Proteins in serum extracellular vesicle preparations from adults with prevalent tuberculosis (rows 1–193 of 386)

Serum was drawn from South African adults diagnosed with pulmonary tuberculosis within 30 days of enrolment in a risk cohort. Extracellular vesicles were precipitated with a polymer-based reagent and digested in gel. The peptides were measured by label-free data-independent acquisition and searched against human and Mycobacterium tuberculosis sequences.

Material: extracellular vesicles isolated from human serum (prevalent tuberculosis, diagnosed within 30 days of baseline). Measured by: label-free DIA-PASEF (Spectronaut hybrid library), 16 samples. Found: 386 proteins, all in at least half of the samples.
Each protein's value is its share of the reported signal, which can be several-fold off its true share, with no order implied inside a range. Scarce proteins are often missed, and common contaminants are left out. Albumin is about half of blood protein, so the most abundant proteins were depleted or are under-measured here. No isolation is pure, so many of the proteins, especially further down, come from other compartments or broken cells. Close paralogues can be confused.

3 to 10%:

| Gene name | Accession | Protein | Known location |
| --- | --- | --- | --- |
| A2M | P01023 | Alpha-2-macroglobulin | secreted |
| ALB | P02768 | Albumin | secreted |
| APOA1 | P02647 | Apolipoprotein A-I | secreted |
| C3 | P01024 | Complement C3 | secreted and cell surface |
| HP | P00738 | Haptoglobin | secreted |
| IGHA1 | P01876 | Immunoglobulin heavy constant alpha 1 | secreted and cell membrane |
| IGHA2 | P01877 | Immunoglobulin heavy constant alpha 2 | secreted and cell membrane |
| IGHG1 | P01857 | Immunoglobulin heavy constant gamma 1 | secreted and cell membrane |
| IGHM | P01871 | Immunoglobulin heavy constant mu | secreted and cell membrane |
| IGKC | P01834 | Immunoglobulin kappa constant | secreted and cell membrane |
| SERPINA1 | P01009 | Alpha-1-antitrypsin | secreted and endoplasmic reticulum |

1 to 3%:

| Gene name | Protein id | Description | Known location |
| --- | --- | --- | --- |
| APOB | P04114 | Apolipoprotein B-100 | cytoplasm and secreted |
| C4A | P0C0L4 | Complement C4-A | secreted and synapse |
| C4BPA | P04003 | C4b-binding protein alpha chain | secreted |
| CP | P00450 | Ceruloplasmin | secreted |
| FN1 | P02751 | Fibronectin | secreted and extracellular space |
| IGHG2 | P01859 | Immunoglobulin heavy constant gamma 2 | secreted and cell membrane |
| IGHG4 | P01861 | Immunoglobulin heavy constant gamma 4 | secreted and cell membrane |
| IGHV3OR16-9 | A0A0B4J2B5 | Immunoglobulin heavy variable 3/OR16-9 (non-functional) |  |
| IGKV3-20 | P01619 | Immunoglobulin kappa variable 3-20 | secreted and cell membrane |
| IGKV3-7 | A0A075B6H7 | Probable non-functional immunoglobulin kappa variable 3-7 | secreted and cell membrane |
| IGKV3D-11/IGKV3-11 | A0A0A0MRZ8 | Immunoglobulin kappa variable 3D-11 | secreted and cell membrane |
| IGLC2/IGLC3 | P0DOY2 | Immunoglobulin lambda constant 2 | secreted and cell membrane |
| IGLL5 | B9A064 | Immunoglobulin lambda-like polypeptide 5 | secreted |
| ITIH2 | P19823 | Inter-alpha-trypsin inhibitor heavy chain H2 | secreted |
| SERPINA3 | P01011 | Alpha-1-antichymotrypsin | secreted |

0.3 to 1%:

| Gene name | Accession | Protein name | Known location |
| --- | --- | --- | --- |
| APCS | P02743 | Serum amyloid P-component | secreted |
| APOA4 | P06727 | Apolipoprotein A-IV | secreted |
| APOE | P02649 | Apolipoprotein E | secreted and extracellular space |
| C1QA | P02745 | Complement C1q subcomponent subunit A | secreted and cell surface |
| C1S | P09871 | Complement C1s subcomponent | secreted and cell surface |
| C9 | P02748 | Complement component C9 | secreted and target cell membrane |
| CFB | P00751 | Complement factor B | secreted and cell surface |
| CLU | P10909 | Clusterin | secreted and cytoplasm |
| GC | P02774 | Vitamin D-binding protein | secreted |
| GSN | P06396 | Gelsolin | cytoplasm and cytoskeleton |
| HPX | P02790 | Hemopexin | secreted |
| HRG | P04196 | Histidine-rich glycoprotein | secreted |
| IGHG3 | P01860 | Immunoglobulin heavy constant gamma 3 | secreted and cell membrane |
| IGHV3-72 | A0A0B4J1Y9 | Immunoglobulin heavy variable 3-72 | secreted and cell membrane |
| IGKV2-28/IGKV2D-28 | A0A075B6P5 | Immunoglobulin kappa variable 2-28 | secreted and cell membrane |
| IGLV4-3 | A0A075B6K6 | Immunoglobulin lambda variable 4-3 | secreted and cell membrane |
| ITIH1 | P19827 | Inter-alpha-trypsin inhibitor heavy chain H1 | secreted |
| ITIH3 | Q06033 | Inter-alpha-trypsin inhibitor heavy chain H3 | secreted |
| ITIH4 | Q14624 | Inter-alpha-trypsin inhibitor heavy chain H4 | secreted |
| JCHAIN | P01591 | Immunoglobulin J chain | secreted |
| PLG | P00747 | Plasminogen | secreted |
| SERPINC1 | P01008 | Antithrombin-III | secreted and extracellular space |
| SERPIND1 | P05546 | Heparin cofactor 2 |  |
| SERPING1 | P05155 | Plasma protease C1 inhibitor | secreted |
| TF | P02787 | Serotransferrin | secreted |
| VTN | P04004 | Vitronectin | secreted and extracellular space |

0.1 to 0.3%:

| Gene | Accession | Protein name | Known location |
| --- | --- | --- | --- |
| A1BG | P04217 | Alpha-1B-glycoprotein | secreted |
| AGT | P01019 | Angiotensinogen | secreted |
| AMBP | P02760 | Protein AMBP | secreted and endoplasmic reticulum |
| APOA2 | P02652 | Apolipoprotein A-II | secreted |
| APOD | P05090 | Apolipoprotein D | secreted |
| APOH | P02749 | Beta-2-glycoprotein 1 | secreted |
| APOL1 | O14791 | Apolipoprotein L1 | secreted |
| C1QB | P02746 | Complement C1q subcomponent subunit B | secreted and cell surface |
| C1QC | P02747 | Complement C1q subcomponent subunit C | secreted and cell surface |
| C5 | P01031 | Complement C5 | secreted and target cell membrane |
| CD5L | O43866 | CD5 antigen-like | secreted and cytoplasm |
| CFH | P08603 | Complement factor H | secreted |
| HBB | P68871 | Hemoglobin subunit beta |  |
| HYDIN | Q4G0P3 | Hydrocephalus-inducing protein homolog | cell projection and cilium |
| IGHV1OR15-1 | A0A075B7D0 | Immunoglobulin heavy variable 1/OR15-1 (non-functional) |  |
| IGKV2D-24/IGKV2-24 | A0A075B6R9 | Probable non-functional immunoglobulin kappa variable 2D-24 | secreted and cell membrane |
| IGKV3D-15 | A0A087WSY6 | Immunoglobulin kappa variable 3D-15 | secreted and cell membrane |
| IGLV1-47 | P01700 | Immunoglobulin lambda variable 1-47 | secreted and cell membrane |
| IGLV1-51 | P01701 | Immunoglobulin lambda variable 1-51 | secreted and cell membrane |
| IGLV2-11 | P01706 | Immunoglobulin lambda variable 2-11 | secreted and cell membrane |
| IGLV7-43 | P04211 | Immunoglobulin lambda variable 7-43 | secreted and cell membrane |
| IGLV8-61 | A0A075B6I0 | Immunoglobulin lambda variable 8-61 | secreted and cell membrane |
| KLKB1 | P03952 | Plasma kallikrein | secreted |
| KNG1 | P01042 | Kininogen-1 | secreted and extracellular space |
| LPA | P08519 | Apolipoprotein(a) |  |
| LRG1 | P02750 | Leucine-rich alpha-2-glycoprotein | secreted |
| ORM1 | P02763 | Alpha-1-acid glycoprotein 1 | secreted |
| PON1 | P27169 | Serum paraoxonase/arylesterase 1 | secreted and extracellular space |
| PROS1 | P07225 | Vitamin K-dependent protein S | secreted |
| SAA4 | P35542 | Serum amyloid A-4 protein | secreted |
| SERPINF1 | P36955 | Pigment epithelium-derived factor | secreted and melanosome |
| TTR | P02766 | Transthyretin | secreted and cytoplasm |

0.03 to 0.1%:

| Gene | Accession | Protein | Known location |
| --- | --- | --- | --- |
| A0A0G2JRQ6 | A0A0G2JRQ6 | Ig-like domain-containing protein |  |
| A0A0J9YY99 | A0A0J9YY99 | Ig-like domain-containing protein |  |
| AHSG | P02765 | Alpha-2-HS-glycoprotein | secreted |
| APOM | O95445 | Apolipoprotein M | secreted |
| AZGP1 | P25311 | Zinc-alpha-2-glycoprotein | secreted |
| C1R | P00736 | Complement C1r subcomponent | secreted and cell surface |
| C1RL | Q9NZP8 | Complement C1r subcomponent-like protein | secreted |
| C2 | P06681 | Complement C2 | secreted and cell surface |
| C4B | P0C0L5 | Complement C4-B | secreted and synapse |
| C6 | P13671 | Complement component C6 | secreted and target cell membrane |
| C8A | P07357 | Complement component C8 alpha chain | secreted and target cell membrane |
| C8G | P07360 | Complement component C8 gamma chain | secreted and target cell membrane |
| CPN1 | P15169 | Carboxypeptidase N catalytic chain | secreted and extracellular space |
| CPN2 | P22792 | Carboxypeptidase N subunit 2 | secreted |
| CRP | P02741 | C-reactive protein | secreted |
| ECM1 | Q16610 | Extracellular matrix protein 1 | secreted and extracellular space |
| F12 | P00748 | Coagulation factor XII | secreted |
| F2 | P00734 | Prothrombin | secreted and extracellular space |
| FCN3 | O75636 | Ficolin-3 | secreted |
| FETUB | Q9UGM5 | Fetuin-B | secreted |
| FGA | P02671 | Fibrinogen alpha chain | secreted |
| HBA1 | P69905 | Hemoglobin subunit alpha |  |
| HPR | P00739 | Haptoglobin-related protein | secreted |
| IGFALS | P35858 | Insulin-like growth factor-binding protein complex acid labile subunit | secreted and extracellular space |
| IGHD | P01880 | Immunoglobulin heavy constant delta | secreted and cell membrane |
| IGHV2-70D | A0A0C4DH43 | Immunoglobulin heavy variable 2-70D | secreted and cell membrane |
| IGHV3-7 | P01780 | Immunoglobulin heavy variable 3-7 | secreted and cell membrane |
| IGHV3-74 | A0A0B4J1X5 | Immunoglobulin heavy variable 3-74 | secreted and cell membrane |
| IGHV6-1 | A0A0B4J1U7 | Immunoglobulin heavy variable 6-1 | secreted and cell membrane |
| IGKV4-1 | P06312 | Immunoglobulin kappa variable 4-1 | secreted and cell membrane |
| IGLL1 | P15814 | Immunoglobulin lambda-like polypeptide 1 | endoplasmic reticulum and secreted |
| IGLV1-40 | P01703 | Immunoglobulin lambda variable 1-40 | secreted and cell membrane |
| IGLV3-10 | A0A075B6K4 | Immunoglobulin lambda variable 3-10 | secreted and cell membrane |
| IGLV3-21 | P80748 | Immunoglobulin lambda variable 3-21 | secreted and cell membrane |
| IGLV3-9 | A0A075B6K5 | Immunoglobulin lambda variable 3-9 | secreted and cell membrane |
| IGLV4-69 | A0A075B6H9 | Immunoglobulin lambda variable 4-69 | secreted and cell membrane |
| IGLV9-49 | A0A0B4J1Y8 | Immunoglobulin lambda variable 9-49 | secreted and cell membrane |
| LGALS3BP | Q08380 | Galectin-3-binding protein | secreted and extracellular space |
| MASP2 | O00187 | Mannan-binding lectin serine protease 2 | secreted |
| NANP | Q8TBE9 | N-acylneuraminate-9-phosphatase |  |
| PF4/PF4V1 | P02776 | Platelet factor 4 | secreted |
| PPBP | P02775 | Platelet basic protein | secreted |
| PZP | P20742 | Pregnancy zone protein | secreted |
| SERPINF2 | P08697 | Alpha-2-antiplasmin | secreted |
| THBS1 | P07996 | Thrombospondin-1 | secreted and cell surface |
| VWF | P04275 | von Willebrand factor | secreted and extracellular space |

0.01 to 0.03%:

| Symbol | Accession | Protein | Known location |
| --- | --- | --- | --- |
| ACTB | P60709 | Actin, cytoplasmic 1 | cytoplasm and cytoskeleton |
| ADIPOQ | Q15848 | Adiponectin | secreted |
| AFM | P43652 | Afamin | secreted |
| APOC3 | P02656 | Apolipoprotein C-III | secreted |
| APOF | Q13790 | Apolipoprotein F | secreted |
| C7 | P10643 | Complement component C7 | secreted and target cell membrane |
| C8B | P07358 | Complement component C8 beta chain | secreted and target cell membrane |
| CAMP | P49913 | Cathelicidin antimicrobial peptide | secreted and vesicle |
| CDH5 | P33151 | Cadherin-5 | cell junction and adherens junction |
| CFHR3 | Q02985 | Complement factor H-related protein 3 | secreted |
| CFI | P05156 | Complement factor I | secreted and extracellular space |
| F10 | P00742 | Coagulation factor X | secreted |
| F5 | P12259 | Coagulation factor V | secreted |
| FBLN1 | P23142 | Fibulin-1 | secreted and extracellular space |
| GPLD1 | P80108 | Phosphatidylinositol-glycan-specific phospholipase D | secreted |
| HSPA5 | P11021 | Endoplasmic reticulum chaperone BiP | endoplasmic reticulum and melanosome |
| IGHV3-15 | A0A0B4J1V0 | Immunoglobulin heavy variable 3-15 | secreted and cell membrane |
| IGHV3-49 | A0A0A0MS15 | Immunoglobulin heavy variable 3-49 | secreted and cell membrane |
| IGHV5-10-1 | A0A0J9YXX1 | Immunoglobulin heavy variable 5-10-1 | secreted and cell membrane |
| IGHV5-51 | A0A0C4DH38 | Immunoglobulin heavy variable 5-51 | secreted and cell membrane |
| IGKV1-6 | A0A0C4DH72 | Immunoglobulin kappa variable 1-6 | secreted and cell membrane |
| IGKV1-8 | A0A0C4DH67 | Immunoglobulin kappa variable 1-8 | secreted and cell membrane |
| IGKV2-30 | P06310 | Immunoglobulin kappa variable 2-30 | secreted and cell membrane |
| IGKV2D-29/IGKV2-29 | A0A075B6S2 | Immunoglobulin kappa variable 2D-29 | secreted and cell membrane |
| IGKV6D-21 | A0A0A0MT36 | Immunoglobulin kappa variable 6D-21 | secreted and cell membrane |
| IGLC7 | A0M8Q6 | Immunoglobulin lambda constant 7 | secreted and cell membrane |
| IGLV2-18 | A0A075B6J9 | Immunoglobulin lambda variable 2-18 | secreted and cell membrane |
| IGLV3-19 | P01714 | Immunoglobulin lambda variable 3-19 | secreted and cell membrane |
| IGLV3-25 | P01717 | Immunoglobulin lambda variable 3-25 | secreted and cell membrane |
| LBP | P18428 | Lipopolysaccharide-binding protein | secreted and cytoplasmic granule membrane |
| LUM | P51884 | Lumican | secreted and extracellular space |
| MST1 | P26927 | Hepatocyte growth factor-like protein | secreted |
| ORM2 | P19652 | Alpha-1-acid glycoprotein 2 | secreted |
| PGLYRP2 | Q96PD5 | N-acetylmuramoyl-L-alanine amidase | secreted and membrane |
| PIGR | P01833 | Polymeric immunoglobulin receptor | cell membrane and secreted |
| PRG4 | Q92954 | Proteoglycan 4 | secreted |
| RBP4 | P02753 | Retinol-binding protein 4 | secreted |
| SAA1 | P0DJI8 | Serum amyloid A-1 protein | secreted |
| SERPINA10 | Q9UK55 | Protein Z-dependent protease inhibitor | secreted |
| SERPINA5 | P05154 | Plasma serine protease inhibitor | secreted and extracellular space |
| SERPINA6 | P08185 | Corticosteroid-binding globulin | secreted |
| TFRC | P02786 | Transferrin receptor protein 1 | cell membrane and melanosome |
| THBS4 | P35443 | Thrombospondin-4 | endoplasmic reticulum and sarcoplasmic reticulum |
| TNXB | P22105 | Tenascin-X | secreted and extracellular space |

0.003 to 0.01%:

| Gene | Protein id | Name | Known location |
| --- | --- | --- | --- |
| APOC2 | P02655 | Apolipoprotein C-II | secreted |
| C4BPB | P20851 | C4b-binding protein beta chain | secreted |
| COLEC11 | Q9BWP8 | Collectin-11 | secreted |
| CPB2 | Q96IY4 | Carboxypeptidase B2 | secreted |
| CRTAC1 | Q9NQ79 | Cartilage acidic protein 1 | secreted and extracellular space |
| F11 | P03951 | Coagulation factor XI | secreted |
| FCGR3A | P08637 | Low affinity immunoglobulin gamma Fc region receptor III-A | cell membrane and secreted |
| FCN2 | Q15485 | Ficolin-2 | secreted |
| HABP2 | Q14520 | Factor VII-activating protease | secreted |
| IGFBP3 | P17936 | Insulin-like growth factor-binding protein 3 | secreted and nucleus |
| IGHV1-69 | P01742 | Immunoglobulin heavy variable 1-69 | secreted and cell membrane |
| IGKV1-16 | P04430 | Immunoglobulin kappa variable 1-16 | secreted and cell membrane |
| IGKV1-17 | P01599 | Immunoglobulin kappa variable 1-17 | secreted and cell membrane |
| IGLV5-39 | A0A0G2JS06 | Immunoglobulin lambda variable 5-39 | secreted and cell membrane |
| LCAT | P04180 | Phosphatidylcholine-sterol acyltransferase | secreted |
| PLTP | P55058 | Phospholipid transfer protein | secreted and nucleus |
| SELENOP | P49908 | Selenoprotein P | secreted |
| SERPINA4 | P29622 | Kallistatin | secreted |
| SRGN | P10124 | Serglycin | cytoplasmic granule and cytolytic granule |

Immunoglobulins, albumin, alpha-2-macroglobulin, complement C3 and haptoglobin lead the list, which is typical of serum preparations precipitated with polymer. Such preparations co-isolate abundant plasma proteins along with vesicles. The J chain of polymeric IgA and IgM is also among the quantified proteins.